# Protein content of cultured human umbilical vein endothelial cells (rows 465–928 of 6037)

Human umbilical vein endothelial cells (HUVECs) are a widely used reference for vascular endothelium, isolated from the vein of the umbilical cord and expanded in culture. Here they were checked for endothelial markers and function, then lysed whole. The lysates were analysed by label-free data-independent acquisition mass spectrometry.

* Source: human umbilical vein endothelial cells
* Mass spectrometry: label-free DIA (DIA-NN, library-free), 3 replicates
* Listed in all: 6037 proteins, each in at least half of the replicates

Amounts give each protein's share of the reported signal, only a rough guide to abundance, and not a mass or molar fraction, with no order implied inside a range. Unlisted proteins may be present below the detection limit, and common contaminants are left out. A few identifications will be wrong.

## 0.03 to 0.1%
* ACAA1
* AHNAK2
* AK3
* ANXA4
* AP2A1
* AP2S1
* ARCN1
* ARHGDIA
* ATP1A1
* CALD1
* CAPG
* CCAR2
* CMPK1
* COPB1
* COTL1
* CTNND1
* DDX1
* DDX17
* DDX21
* DDX5
* ECHS1
* ECI2
* EIF1AY/EIF1AX
* EIF3CL/EIF3C
* EIF4G1
* EIF4G2
* EIF4H
* FAHD1
* FUBP1
* G6PD
* GGH
* GNA11
* HADHB
* HDLBP
* HMGA1
* HNRNPH2
* HP1BP3
* HSD17B10
* HSPH1
* IGF2BP3
* ITGA2
* LAMP1
* LETM1
* LRPPRC
* MACROH2A1
* MAPRE1
* MAT2A
* MIF
* MYDGF
* NARS1
* NDRG1
* NDUFA9
* NDUFB6
* NDUFB9
* NIBAN2
* NIPSNAP3A
* NPEPPS
* NSDHL
* OAT
* PAFAH1B2
* PAPSS2
* PDLIM5
* PGD
* PLOD3
* PRDX6
* PRKCSH
* PRKDC
* PRPF8
* PSMC5
* RAB1B
* RAB6A
* RPL22
* RPLP1
* RPS25
* RUVBL1
* SARS1
* SEC31A
* SERPINB2
* SET
* SNRNP70
* SNRPB
* SNRPD2
* SPTBN1
* ST13
* TARS1
* TPD52L2
* TRAP1
* USP9X

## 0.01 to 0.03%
* AARS1
* ABCE1
* ABCF2
* ABHD10
* ABRACL
* ACAA2
* ACO2
* ACTR1B/ACTR1A
* ADAR
* ADRM1
* ADSS2
* AGK
* AGPS
* AHCY
* AHSA1
* AIMP1
* AIMP2
* AK2
* AKR1A1
* ALDH18A1
* ALDH2
* ANP32A
* ANXA7
* AP1B1
* AP1M1
* AP2A2
* AP2B1
* APEX1
* ARL3
* ARPC1B
* ARPC5L
* ATL3
* ATP2A2
* ATP5MJ
* ATP5PB
* ATP5PD
* ATP6V1A
* ATP6V1B2
* ATP6V1E1
* ATP6V1G1
* BLVRB
* BTF3
* CAD
* CAPN1
* CAPNS1
* CAPZB
* CBR1
* CD44
* CD55
* CD93
* CDC37
* CDH5
* CHMP4B
* CIRBP
* CLEC14A
* CLPTM1
* CNBP
* COLGALT1
* COPB2
* COPG1
* CORO1B
* COX4I1
* CPT1A
* CSE1L
* CSRP1
* CTNNA2/CTNNA1
* CTNNB1
* CYCS
* CYFIP1
* CYRIB
* DARS1
* DBN1
* DCTN1
* DDB1
* DDT
* DDX6
* DECR1
* DEGS1
* DLAT
* DLST
* DNAJA1
* DNAJB11
* DNAJC13
* DNM1L
* DPYSL3
* DRG1
* DYSF
* ECH1
* EEF1D
* EFTUD2
* EHD1
* EHD4
* EIF2AK2
* EIF2S1
* EIF2S2
* EIF3B
* EIF3D
* EIF3E
* EIF3G
* EIF3L
* EIF3M
* EIF4A3
* EIF4G3
* EIF5
* EIF5B
* EIF6
* ELAVL1
* ELOVL1
* EMC3
* EPB41L3
* EPRS1
* ERLIN1
* ERO1A
* ERP44
* ESAM
* ESD
* ETF1
* ETFB
* ETHE1
* EZR
* F11R
* FAM120A
* FAM3C
* FASN
* FBL
* FERMT3
* FH
* FIS1
* FKBP2
* FKBP3
* FLII
* FUS
* GAA
* GATD3
* GBA1
* GET3
* GLG1
* GLRX3
* GLS
* GNA12/GNA13
* GNPNAT1
* GOSR2
* GRHPR
* GSTK1
* H1-3
* HACD3
* HADH
* HDAC2
* HDGF
* HLA-G
* HMGB1
* HMOX2
* HNRNPR
* HNRNPUL1
* HNRNPUL2
* HSPA1A/HSPA1B
* IARS1
* IDH1
* IFI16
* IGF2BP1
* IGF2BP2
* IKBIP
* ILK
* ILVBL
* IMPDH2
* IPO5
* IPO7
* ISG15
* ITGA6
* ITGB3
* JPT2
* KARS1
* KCTD12
* KHDRBS1
* KIF20B
* KLC1
* KPNA2
* LAMB1
* LARS1
* LMAN1
* LONP1
* LPCAT1
* LTA4H
* MANF
* MAP1B
* MAP1S
* MAT2B
* MBOAT7
* MCTS1
* MMP14
* MPDU1
* MPST
* MRPL15
* MTAP
* MTCH1
* MTDH
* MTHFD1
* MYADM
* MYL6
* NAGK
* NAPA
* NCEH1
* NDUFA11
* NDUFB3
* NDUFS1
* NDUFS2
* NDUFS3
* NDUFV2
* NEFM/VIM/DES/…
* NNT
* NOMO1/NOMO2
* NOP56
* NSUN2
* NUDT5
* OLA1
* OSTF1
* P3H1
* PABPC1
* PABPN1
* PAICS
* PALM2AKAP2
* PALMD
* PARK7
* PARP4
* PARP9
* PCBP3/PCBP1/PCBP2
* PCYOX1
* PDCD6IP
* PDHA1
* PDHB
* PDLIM4
* PEPD
* PGRMC2
* PICALM
* PITRM1
* PLBD2
* PLD3
* PLIN3
* PLPBP
* PLXND1
* PML
* PODXL
* PON2
* POTEI
* PPA1
* PPM1G
* PPP1CA
* PRPF19
* PRPF40A
* PSMA5
* PSMA7
* PSMB1
* PSMB2
* PSMB3
* PSMB4
* PSMC1
* PSMC2
* PSMC4
* PSMD12
* PSMD3
* PSMD6
* PTGES2
* PTMA
* PTPN1
* PUF60
* QARS1
* QKI
* RAB14
* RAB29/RAB38/RAB32
* RAB8A
* RAC2/RAC3/RAC1
* RBM12
* RBM39
* RCC1
* RCC2
* RDH11
* RECQL
* RETSAT
* RHOA
* RPL10
* RPL21
* RPL27
* RPL35A
* RPL38
* RPL8
* RPLP2
* RPS20
* RRBP1
* RRS1
* RSL1D1
* S100A11
* SAE1
* SCARB2
* SCCPDH
* SDHA
* SDHB
* SEC13
* SEC24C
* SEC24D
* SEC61A1
* SEC61G
* SEPTIN11
* SERBP1
* SERPINB1
* SERPINB9
* SF3B1
* SF3B2
* SGSH
* SH3BGRL3
* SH3GL1
* SH3GLB1
* SHMT2
* SLC25A11
* SLC3A2
* SMN1
* SNCA
* SNRPA1
* SNRPGP15
* SNTB2
* SNU13
* SPCS2
* SPCS3
* SQOR
* SRM
* SRPRA
* SRSF7
* SSR3
* STING1
* STRBP
* STT3A
* SUCLG2
* SUMF2
* SUN2
* SUPT16H
* SYNPO
* TAGLN
* TARS3/TARS1
* TECR
* TFRC
* TM9SF4
* TMCO1
* TMED9
* TMEM33
* TMEM43
* TMOD3
* TMTC3
* TMX3
* TOMM40
* TOP1
* TOR1AIP1
* TP53I3
* TRA2A
* TRIM25
* TTLL12
* TXNDC17
* TXNL1
* U2AF1
* UBE2D2
* UBE2I
* UBE2L3
* UBE2N
* UGGT1
* UROD
* USP39
* USP5
* VASP
* VPS26A
* VPS35
* VPS4B
* XPNPEP1
* XPNPEP3
* XPO1
* YBX1
* YWHAE
* YWHAQ
* ZDHHC13